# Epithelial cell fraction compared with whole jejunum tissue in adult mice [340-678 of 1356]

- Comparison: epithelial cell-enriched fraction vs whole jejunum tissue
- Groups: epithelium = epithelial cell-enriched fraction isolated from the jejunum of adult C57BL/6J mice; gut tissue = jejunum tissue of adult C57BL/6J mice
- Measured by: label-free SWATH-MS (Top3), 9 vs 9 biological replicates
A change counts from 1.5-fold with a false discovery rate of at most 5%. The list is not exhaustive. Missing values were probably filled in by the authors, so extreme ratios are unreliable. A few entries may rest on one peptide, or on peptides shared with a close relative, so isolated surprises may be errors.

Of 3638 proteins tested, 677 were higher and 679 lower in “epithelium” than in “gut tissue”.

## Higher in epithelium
gene name	description	fold change	replicates agreeing
Ggt1	Glutathione hydrolase 1 proenzyme	2.1-fold	9/9
Hsd3b3	3 beta-hydroxysteroid dehydrogenase/Delta 5-->4-isomerase type 3	2.1-fold	9/9
Tmem259	Membralin	2.1-fold	8/9
Cyp4f14	Leukotriene-B4 omega-hydroxylase 3	2.1-fold	9/9
Atp1a2	Sodium/potassium-transporting ATPase subunit alpha-2	2.1-fold	9/9
Atp1a1	Sodium/potassium-transporting ATPase subunit alpha-1	2.1-fold	9/9
Cyp3a25	Cytochrome P450 3A25	2.1-fold	9/9
Rab8a	Ras-related protein Rab-8A	2.1-fold	9/9
Nsdhl	Sterol-4-alpha-carboxylate 3-dehydrogenase, decarboxylating	2.1-fold	9/9
Dhrs4	Dehydrogenase/reductase SDR family member 4	2.1-fold	9/9
Thap7	THAP domain-containing protein 7	2.1-fold	9/9
Suclg2	Succinate--CoA ligase [GDP-forming] subunit beta, mitochondrial	2.1-fold	9/9
Acadm	Medium-chain specific acyl-CoA dehydrogenase, mitochondrial	2.1-fold	9/9
Mrpl45	Large ribosomal subunit protein mL45	2.1-fold	9/9
Pgrmc1	Membrane-associated progesterone receptor component 1	2.1-fold	9/9
Cs	Citrate synthase, mitochondrial	2.1-fold	9/9
Cyp4b1	Cytochrome P450 4B1	2.1-fold	9/9
Hkdc1	Hexokinase HKDC1	2.1-fold	9/9
Muc13	Mucin-13	2.1-fold	9/9
Ca13	Carbonic anhydrase 13	2.1-fold	7/9
Mcu	Calcium uniporter protein, mitochondrial	2.1-fold	9/9
Bst1	ADP-ribosyl cyclase/cyclic ADP-ribose hydrolase 2	2.1-fold	8/9
Fam83h	Protein FAM83H	2.1-fold	9/9
Acsl3	Fatty acid CoA ligase Acsl3	2.1-fold	8/9
Ogdh	2-oxoglutarate dehydrogenase complex component E1	2.1-fold	9/9
Soat2	Sterol O-acyltransferase 2	2.1-fold	9/9
Htatip2	Protein HTATIP2	2.1-fold	9/9
Mdh2	Malate dehydrogenase, mitochondrial	2.1-fold	9/9
H2-K1	H-2 class I histocompatibility antigen, K-B alpha chain	2-fold	9/9
Glud1	Glutamate dehydrogenase 1, mitochondrial	2-fold	9/9
Cox5a	Cytochrome c oxidase subunit 5A, mitochondrial	2-fold	9/9
Cnnm4	Metal transporter CNNM4	2-fold	9/9
Mep1a	Meprin A subunit alpha	2-fold	9/9
Fam3b	Protein FAM3B	2-fold	9/9
Pnpt1	Polyribonucleotide nucleotidyltransferase 1, mitochondrial	2-fold	8/9
Prpf4	U4/U6 small nuclear ribonucleoprotein Prp4	2-fold	9/9
Mrps26	Small ribosomal subunit protein mS26	2-fold	9/9
Ctsa	Lysosomal protective protein	2-fold	9/9
Sfxn1	Sideroflexin-1	2-fold	9/9
Ezr	Ezrin	2-fold	9/9
Prune1	Exopolyphosphatase PRUNE1	2-fold	9/9
Erbin	Erbin	2-fold	9/9
Nipsnap3b	Protein NipSnap homolog 3B	2-fold	9/9
Chchd3	MICOS complex subunit Mic19	2-fold	9/9
Mrpl12	Large ribosomal subunit protein bL12m	2-fold	9/9
Aldh18a1	Delta-1-pyrroline-5-carboxylate synthase	2-fold	9/9
Slc35f2	Solute carrier family 35 member F2	2-fold	9/9
Hdhd3	Haloacid dehalogenase-like hydrolase domain-containing protein 3	2-fold	9/9
Hsd17b2	Estradiol 17-beta-dehydrogenase 2	2-fold	9/9
Slc44a4	Choline transporter-like protein 4	2-fold	9/9
Vnn1	Pantetheinase	2-fold	9/9
Gls	Glutaminase kidney isoform, mitochondrial	2-fold	9/9
Chek1	Serine/threonine-protein kinase Chk1	2-fold	8/9
Ilvbl	2-hydroxyacyl-CoA lyase 2	2-fold	9/9
Mpst	3-mercaptopyruvate sulfurtransferase	2-fold	9/9
Cib1	Calcium and integrin-binding protein 1	2-fold	9/9
Acad11	Acyl-CoA dehydrogenase family member 11	2-fold	9/9
Rock1	Rho-associated protein kinase 1	2-fold	8/9
Cisd3	CDGSH iron-sulfur domain-containing protein 3, mitochondrial	2-fold	9/9
Sft2d2	Vesicle transport protein SFT2B	2-fold	8/9
Hsd17b7	3-keto-steroid reductase/17-beta-hydroxysteroid dehydrogenase 7	2-fold	9/9
Plgrkt	Plasminogen receptor (KT)	2-fold	9/9
Cobl	Protein cordon-bleu	2-fold	9/9
Cyp51a1	Lanosterol 14-alpha demethylase	2-fold	9/9
St3gal4	CMP-N-acetylneuraminate-beta-galactosamide-alpha-2,3-sialyltransferase 4	2-fold	9/9
Coq6	Ubiquinone biosynthesis monooxygenase COQ6, mitochondrial	2-fold	9/9
H2-T3	H-2 class I histocompatibility antigen, TLA(B) alpha chain	2-fold	9/9
Btnl1	Butyrophilin-like protein 1	2-fold	9/9
Vapb	Vesicle-associated membrane protein-associated protein B	2-fold	9/9
Nrbp1	Nuclear receptor-binding protein	2-fold	8/9
Lima1	LIM domain and actin-binding protein 1	2-fold	9/9
P4hb	Protein disulfide-isomerase	2-fold	9/9
Tmt1b	Thiol S-methyltransferase TMT1B	1.9-fold	9/9
Slc25a4	ADP/ATP translocase 1	1.9-fold	9/9
Efnb1	Ephrin-B1	1.9-fold	9/9
Comtd1	Catechol O-methyltransferase domain-containing protein 1	1.9-fold	9/9
Mrpl14	Large ribosomal subunit protein uL14m	1.9-fold	9/9
Hax1	HCLS1-associated protein X-1	1.9-fold	8/9
Slc44a1	Choline transporter-like protein 1	1.9-fold	9/9
Pfkl	ATP-dependent 6-phosphofructokinase, liver type	1.9-fold	8/9
Cox4i1	Cytochrome c oxidase subunit 4 isoform 1, mitochondrial	1.9-fold	9/9
Sdhc	Succinate dehydrogenase cytochrome b560 subunit, mitochondrial	1.9-fold	9/9
Dhcr24	Delta(24)-sterol reductase	1.9-fold	9/9
Hsd17b11	Estradiol 17-beta-dehydrogenase 11	1.9-fold	9/9
Zg16	Zymogen granule membrane protein 16	1.9-fold	9/9
Igf2r	Cation-independent mannose-6-phosphate receptor	1.9-fold	9/9
St14	Suppressor of tumorigenicity 14 protein homolog	1.9-fold	9/9
B3gnt3	N-acetyllactosaminide beta-1,3-N-acetylglucosaminyltransferase 3	1.9-fold	9/9
Slc26a6	Solute carrier family 26 member 6	1.9-fold	9/9
Pon3	Serum paraoxonase/lactonase 3	1.9-fold	9/9
Man2b2	Epididymis-specific alpha-mannosidase	1.9-fold	9/9
Dsg2	Desmoglein-2	1.9-fold	9/9
Gpat3	Glycerol-3-phosphate acyltransferase 3	1.9-fold	9/9
Glrx5	Glutaredoxin-related protein 5, mitochondrial	1.9-fold	9/9
Decr1	2,4-dienoyl-CoA reductase [(3E)-enoyl-CoA-producing], mitochondrial	1.9-fold	9/9
Pard6b	Partitioning defective 6 homolog beta	1.9-fold	9/9
Gpa33	Cell surface A33 antigen	1.9-fold	9/9
Ak3	GTP:AMP phosphotransferase AK3, mitochondrial	1.9-fold	9/9
Eci1	Enoyl-CoA delta isomerase 1, mitochondrial	1.9-fold	9/9
Ilf3	Interleukin enhancer-binding factor 3	1.9-fold	9/9
Gpd2	Glycerol-3-phosphate dehydrogenase, mitochondrial	1.9-fold	9/9
Mrpl44	Large ribosomal subunit protein mL44	1.9-fold	9/9
Rab9a	Ras-related protein Rab-9A	1.9-fold	8/9
Acp6	Lysophosphatidic acid phosphatase type 6	1.9-fold	9/9
Isca2	Iron-sulfur cluster assembly 2 homolog, mitochondrial	1.9-fold	9/9
Acot13	Acyl-coenzyme A thioesterase 13	1.9-fold	9/9
Plcd1	1-phosphatidylinositol 4,5-bisphosphate phosphodiesterase delta-1	1.9-fold	9/9
Atp5me	ATP synthase F(0) complex subunit e, mitochondrial	1.9-fold	9/9
Decr2	Peroxisomal 2,4-dienoyl-CoA reductase [(3E)-enoyl-CoA-producing]	1.9-fold	9/9
Ctnnd1	Catenin delta-1	1.9-fold	9/9
Hspe1	10 kDa heat shock protein, mitochondrial	1.9-fold	9/9
Dab1	Disabled homolog 1	1.9-fold	9/9
Epcam	Epithelial cell adhesion molecule	1.9-fold	9/9
Agpat2	1-acyl-sn-glycerol-3-phosphate acyltransferase beta	1.9-fold	8/9
Tufm	Elongation factor Tu, mitochondrial	1.9-fold	9/9
B4galnt2	Beta-1,4 N-acetylgalactosaminyltransferase 2	1.9-fold	9/9
Sdha	Succinate dehydrogenase [ubiquinone] flavoprotein subunit, mitochondrial	1.9-fold	9/9
Cyb5b	Cytochrome b5 type B	1.9-fold	9/9
Abcg2	Broad substrate specificity ATP-binding cassette transporter ABCG2	1.9-fold	9/9
Acox3	Peroxisomal acyl-coenzyme A oxidase 3	1.9-fold	9/9
Golga2	Golgin subfamily A member 2	1.9-fold	9/9
Nectin2	Nectin-2	1.9-fold	9/9
Sptlc1	Serine palmitoyltransferase 1	1.9-fold	9/9
Prep	Prolyl endopeptidase	1.9-fold	9/9
Timm17a	Mitochondrial import inner membrane translocase subunit Tim17-A	1.9-fold	9/9
Canx	Calnexin	1.9-fold	8/9
Gpaa1	GPI-anchor transamidase component GPAA1	1.9-fold	8/9
Utp20	Small subunit processome component 20 homolog	1.9-fold	9/9
Nudt19	Acyl-coenzyme A diphosphatase NUDT19	1.9-fold	9/9
Hexb	Beta-hexosaminidase subunit beta	1.9-fold	9/9
Reg3b	Regenerating islet-derived protein 3-beta	1.9-fold	9/9
Gna11	Guanine nucleotide-binding protein subunit alpha-11	1.9-fold	9/9
Micu2	Calcium uptake protein 2, mitochondrial	1.9-fold	9/9
Rai14	Ankycorbin	1.8-fold	8/9
Dap3	Small ribosomal subunit protein mS29	1.8-fold	9/9
Coq5	2-methoxy-6-polyprenyl-1,4-benzoquinol methylase, mitochondrial	1.8-fold	8/9
Coq7	NADPH-dependent 3-demethoxyubiquinone 3-hydroxylase, mitochondrial	1.8-fold	9/9
Ndufa6	NADH dehydrogenase [ubiquinone] 1 alpha subcomplex subunit 6	1.8-fold	9/9
Mtch2	Mitochondrial carrier homolog 2	1.8-fold	9/9
Msmo1	Methylsterol monooxygenase 1	1.8-fold	7/9
Gatad2b	Transcriptional repressor p66-beta	1.8-fold	9/9
Atad2	ATPase family AAA domain-containing protein 2	1.8-fold	9/9
Slc25a20	Mitochondrial carnitine/acylcarnitine carrier protein	1.8-fold	9/9
Ndufb2	NADH dehydrogenase [ubiquinone] 1 beta subcomplex subunit 2, mitochondrial	1.8-fold	9/9
Abhd11	sn-1-specific diacylglycerol lipase ABHD11	1.8-fold	9/9
Exoc5	Exocyst complex component 5	1.8-fold	8/9
Hexa	Beta-hexosaminidase subunit alpha	1.8-fold	9/9
Slc51a	Organic solute transporter subunit alpha	1.8-fold	9/9
Uqcrc1	Cytochrome b-c1 complex subunit 1, mitochondrial	1.8-fold	9/9
Aifm1	Apoptosis-inducing factor 1, mitochondrial	1.8-fold	9/9
Ly75	Lymphocyte antigen 75	1.8-fold	9/9
Gltp	Glycolipid transfer protein	1.8-fold	7/9
Erlin1	Erlin-1	1.8-fold	9/9
Sucla2	Succinate--CoA ligase [ADP-forming] subunit beta, mitochondrial	1.8-fold	9/9
Ly9	T-lymphocyte surface antigen Ly-9	1.8-fold	8/9
Uqcrh	Cytochrome b-c1 complex subunit 6, mitochondrial	1.8-fold	9/9
Lpcat3	Lysophospholipid acyltransferase 5	1.8-fold	8/9
Hsp90b1	Endoplasmin	1.8-fold	9/9
Rbp2	Retinol-binding protein 2	1.8-fold	7/9
Dmac2l	ATP synthase subunit s, mitochondrial	1.8-fold	9/9
Slc5a8	Sodium-coupled monocarboxylate transporter 1	1.8-fold	9/9
Erlin2	Erlin-2	1.8-fold	9/9
Dlst	Dihydrolipoyllysine-residue succinyltransferase component of 2-oxoglutarate dehydrogenase complex, mitochondrial	1.8-fold	9/9
Ugt2b17	UDP-glucuronosyltransferase 2B17	1.8-fold	9/9
Acot8	Acyl-coenzyme A thioesterase 8	1.8-fold	9/9
Cdh17	Cadherin-17	1.8-fold	9/9
Uqcrc2	Cytochrome b-c1 complex subunit 2, mitochondrial	1.8-fold	9/9
Ctnna2	Catenin alpha-2	1.8-fold	9/9
H2-D1	H-2 class I histocompatibility antigen, D-B alpha chain	1.8-fold	9/9
Sdhb	Succinate dehydrogenase [ubiquinone] iron-sulfur subunit, mitochondrial	1.8-fold	9/9

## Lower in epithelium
symbol	description	fold change	replicates agreeing
Ppic	Peptidyl-prolyl cis-trans isomerase C	2.6-fold	9/9
Tppp3	Tubulin polymerization-promoting protein family member 3	2.6-fold	9/9
Msln	Mesothelin	2.6-fold	9/9
Ugp2	UTP--glucose-1-phosphate uridylyltransferase	2.6-fold	9/9
Col4a1	Collagen alpha-1(IV) chain	2.6-fold	9/9
Adprh	ADP-ribosylhydrolase ARH1	2.6-fold	9/9
Phgdh	D-3-phosphoglycerate dehydrogenase	2.6-fold	9/9
Fga	Fibrinogen alpha chain	2.6-fold	9/9
Cd81	CD81 antigen	2.6-fold	9/9
Serpina3k	Serine protease inhibitor A3K	2.5-fold	9/9
Wars1	Tryptophan--tRNA ligase, cytoplasmic	2.5-fold	9/9
Uhrf1	E3 ubiquitin-protein ligase UHRF1	2.5-fold	9/9
Nek7	Serine/threonine-protein kinase Nek7	2.5-fold	9/9
Ywhaq	14-3-3 protein theta	2.5-fold	9/9
Pik3r1	Phosphatidylinositol 3-kinase regulatory subunit alpha	2.5-fold	9/9
Mif	Macrophage migration inhibitory factor	2.5-fold	9/9
Fn1	Fibronectin	2.5-fold	9/9
Xrn2	5'-3' exoribonuclease 2	2.5-fold	9/9
Anxa3	Annexin A3	2.5-fold	9/9
Tdrd1	Tudor domain-containing protein 1	2.5-fold	9/9
Hpx	Hemopexin	2.5-fold	9/9
Serpinc1	Antithrombin-III	2.5-fold	9/9
Sorbs1	Sorbin and SH3 domain-containing protein 1	2.5-fold	9/9
Ak4	Adenylate kinase 4, mitochondrial	2.5-fold	9/9
Lcp1	Plastin-2	2.4-fold	9/9
Fkbp1a	Peptidyl-prolyl cis-trans isomerase FKBP1A	2.4-fold	9/9
Cops4	COP9 signalosome complex subunit 4	2.4-fold	9/9
Man2a1	Alpha-mannosidase 2	2.4-fold	9/9
Slc22a16	Solute carrier family 22 member 16	2.4-fold	9/9
Park7	Parkinson disease protein 7 homolog	2.4-fold	9/9
Usp9x	Ubiquitin carboxyl-terminal hydrolase 9X	2.4-fold	9/9
Zyx	Zyxin	2.4-fold	9/9
Dctn1	Dynactin subunit 1	2.4-fold	9/9
Col18a1	Collagen alpha-1(XVIII) chain	2.4-fold	9/9
Septin11	Septin-11	2.4-fold	9/9
Emilin1	EMILIN-1	2.4-fold	9/9
Aldh7a1	Alpha-aminoadipic semialdehyde dehydrogenase	2.4-fold	9/9
Dstn	Destrin	2.3-fold	9/9
Pebp1	Phosphatidylethanolamine-binding protein 1	2.3-fold	9/9
Tpm4	Tropomyosin alpha-4 chain	2.3-fold	9/9
Aldoa	Fructose-bisphosphate aldolase A	2.3-fold	9/9
Agrn	Agrin	2.3-fold	9/9
Drg1	Developmentally-regulated GTP-binding protein 1	2.3-fold	9/9
Acy3	N-acyl-aromatic-L-amino acid amidohydrolase (carboxylate-forming)	2.3-fold	7/9
Tagln2	Transgelin-2	2.3-fold	9/9
Babam1	BRISC and BRCA1-A complex member 1	2.3-fold	9/9
Pygm	Glycogen phosphorylase, muscle form	2.3-fold	9/9
Coro1a	Coronin-1A	2.3-fold	9/9
Cnot11	CCR4-NOT transcription complex subunit 11	2.3-fold	8/9
Pcna	Proliferating cell nuclear antigen	2.3-fold	9/9
Actn2	Alpha-actinin-2	2.3-fold	9/9
Ass1	Argininosuccinate synthase	2.3-fold	9/9
Fgg	Fibrinogen gamma chain	2.3-fold	9/9
Me1	NADP-dependent malic enzyme	2.3-fold	9/9
C3	Complement C3	2.3-fold	9/9
Tars1	Threonine--tRNA ligase 1, cytoplasmic	2.3-fold	9/9
Ccdc47	PAT complex subunit CCDC47	2.3-fold	9/9
Ywhab	14-3-3 protein beta/alpha	2.3-fold	9/9
Sorbs2	Sorbin and SH3 domain-containing protein 2	2.2-fold	9/9
Pawr	PRKC apoptosis WT1 regulator protein	2.2-fold	9/9
Unc79	Protein unc-79 homolog	2.2-fold	8/9
Metap2	Methionine aminopeptidase 2	2.2-fold	9/9
Ube2n	Ubiquitin-conjugating enzyme E2 N	2.2-fold	9/9
Cfl2	Cofilin-2	2.2-fold	9/9
Pfas	Phosphoribosylformylglycinamidine synthase	2.2-fold	9/9
Niban1	Protein Niban 1	2.2-fold	9/9
Sar1a	Small COPII coat GTPase SAR1A	2.2-fold	9/9
Prdx2	Peroxiredoxin-2	2.2-fold	9/9
Akr1b8	Aldose reductase-related protein 2	2.2-fold	9/9
Snx12	Sorting nexin-12	2.2-fold	9/9
Swap70	Switch-associated protein 70	2.2-fold	9/9
Spr	Sepiapterin reductase	2.2-fold	9/9
Jchain	Immunoglobulin J chain	2.2-fold	9/9
Pkp3	Plakophilin-3	2.2-fold	7/9
Ciao2a	Cytosolic iron-sulfur assembly component 2A	2.2-fold	9/9
Ldb3	LIM domain-binding protein 3	2.2-fold	9/9
Pbk	Lymphokine-activated killer T-cell-originated protein kinase	2.2-fold	9/9
Vwa1	von Willebrand factor A domain-containing protein 1	2.2-fold	9/9
Cnot3	CCR4-NOT transcription complex subunit 3	2.2-fold	9/9
Ufc1	Ubiquitin-fold modifier-conjugating enzyme 1	2.1-fold	9/9
Araf	Serine/threonine-protein kinase A-Raf	2.1-fold	7/9
Eif4a2	Eukaryotic initiation factor 4A-II	2.1-fold	9/9
Lama5	Laminin subunit alpha-5	2.1-fold	9/9
Akap12	A-kinase anchor protein 12	2.1-fold	9/9
Klc1	Kinesin light chain 1	2.1-fold	9/9
Sh3bgrl	Adapter Sh3bgrl	2.1-fold	9/9
Gstt1	Glutathione S-transferase theta-1	2.1-fold	9/9
Ube2h	Ubiquitin-conjugating enzyme E2 H	2.1-fold	9/9
Cd44	CD44 antigen	2.1-fold	9/9
Commd1	COMM domain-containing protein 1	2.1-fold	9/9
Mon2	Protein MON2 homolog	2.1-fold	9/9
Csk	Tyrosine-protein kinase CSK	2.1-fold	9/9
Rexo2	Oligoribonuclease, mitochondrial	2.1-fold	9/9
Fscn1	Fascin	2.1-fold	9/9
Stmn1	Stathmin	2.1-fold	9/9
Rwdd1	RWD domain-containing protein 1	2.1-fold	9/9
Gstm2	Glutathione S-transferase Mu 2	2.1-fold	9/9
Hsp90aa1	Heat shock protein HSP 90-alpha	2.1-fold	9/9
Myadm	Myeloid-associated differentiation marker	2.1-fold	9/9
Nop16	Nucleolar protein 16	2.1-fold	9/9
Dnajb4	DnaJ homolog subfamily B member 4	2.1-fold	9/9
Fhl1	Four and a half LIM domains protein 1	2.1-fold	9/9
Dmap1	DNA methyltransferase 1-associated protein 1	2.1-fold	9/9
Sh3bgrl3	SH3 domain-binding glutamic acid-rich-like protein 3	2.1-fold	9/9
Cct7	T-complex protein 1 subunit eta	2.1-fold	9/9
Prkar2b	cAMP-dependent protein kinase type II-beta regulatory subunit	2.1-fold	9/9
Apex1	DNA repair nuclease/redox regulator APEX1	2.1-fold	9/9
Oxsr1	Serine/threonine-protein kinase OSR1	2-fold	9/9
P01878	Ig alpha chain C region	2-fold	9/9
Lamb1	Laminin subunit beta-1	2-fold	9/9
Acot7	Cytosolic acyl coenzyme A thioester hydrolase	2-fold	9/9
Kng1	Kininogen-1	2-fold	9/9
Eif3h	Eukaryotic translation initiation factor 3 subunit H	2-fold	9/9
Gapdh	Glyceraldehyde-3-phosphate dehydrogenase	2-fold	9/9
Hmgb1	High mobility group protein B1	2-fold	9/9
Arih1	E3 ubiquitin-protein ligase ARIH1	2-fold	9/9
Nedd8	Ubiquitin-like protein NEDD8	2-fold	9/9
P01631	Ig kappa chain V-II region 26-10	2-fold	9/9
Hba	Hemoglobin subunit alpha	2-fold	9/9
Rps27	Small ribosomal subunit protein eS27	2-fold	9/9
Top2a	DNA topoisomerase 2-alpha	2-fold	8/9
Blvrb	Flavin reductase (NADPH)	2-fold	9/9
Adsl	Adenylosuccinate lyase	2-fold	9/9
Gbe1	1,4-alpha-glucan-branching enzyme	2-fold	9/9
Gstm5	Glutathione S-transferase Mu 5	2-fold	9/9
Ipo5	Importin-5	2-fold	9/9
Uba5	Ubiquitin-like modifier-activating enzyme 5	2-fold	9/9
Samhd1	Deoxynucleoside triphosphate triphosphohydrolase SAMHD1	2-fold	9/9
Ptms	Parathymosin	2-fold	9/9
Pter	N-acetyltaurine hydrolase	2-fold	9/9
Ipo7	Importin-7	2-fold	9/9
Tubb1	Tubulin beta-1 chain	2-fold	9/9
Myl10	Myosin regulatory light chain 10	2-fold	9/9
Cpe	Carboxypeptidase E	2-fold	9/9
Cpne3	Copine-3	2-fold	9/9
Eno1	Alpha-enolase	2-fold	8/9
Reep5	Receptor expression-enhancing protein 5	2-fold	9/9
Shmt1	Serine hydroxymethyltransferase, cytosolic	2-fold	9/9
Ppia	Peptidyl-prolyl cis-trans isomerase A	2-fold	9/9
Psmf1	Proteasome inhibitor PI31 subunit	2-fold	9/9
Pafah1b2	Platelet-activating factor acetylhydrolase IB subunit alpha2	2-fold	9/9
Yars1	Tyrosine--tRNA ligase, cytoplasmic	2-fold	9/9
Lig3	DNA ligase 3	2-fold	9/9
Hdgf	Hepatoma-derived growth factor	2-fold	9/9
Mtpn	Myotrophin	2-fold	9/9
Cops5	COP9 signalosome complex subunit 5	2-fold	9/9
Gpi	Glucose-6-phosphate isomerase	2-fold	9/9
Ywhae	14-3-3 protein epsilon	2-fold	9/9
Vwa5a	von Willebrand factor A domain-containing protein 5A	2-fold	9/9
Sod1	Superoxide dismutase [Cu-Zn]	2-fold	9/9
Itga1	Integrin alpha-1	1.9-fold	9/9
Sfxn3	Sideroflexin-3	1.9-fold	9/9
Arhgdia	Rho GDP-dissociation inhibitor 1	1.9-fold	9/9
Ppme1	Protein phosphatase methylesterase 1	1.9-fold	7/9
Ywhag	14-3-3 protein gamma	1.9-fold	9/9
Eef1a1	Elongation factor 1-alpha 1	1.9-fold	9/9
Capg	Macrophage-capping protein	1.9-fold	9/9
Tpt1	Translationally-controlled tumor protein	1.9-fold	9/9
Map4	Microtubule-associated protein 4	1.9-fold	9/9
Rps10	Small ribosomal subunit protein eS10	1.9-fold	9/9
Sub1	Activated RNA polymerase II transcriptional coactivator p15	1.9-fold	9/9
Pgls	6-phosphogluconolactonase	1.9-fold	9/9
Pkm	Pyruvate kinase PKM	1.9-fold	9/9
Pla2g4a	Cytosolic phospholipase A2	1.9-fold	9/9
Acly	ATP-citrate synthase	1.9-fold	9/9
Apoa2	Apolipoprotein A-II	1.9-fold	9/9
Abce1	ATP-binding cassette sub-family E member 1	1.9-fold	9/9
Nap1l1	Nucleosome assembly protein 1-like 1	1.9-fold	9/9
Apoh	Beta-2-glycoprotein 1	1.9-fold	9/9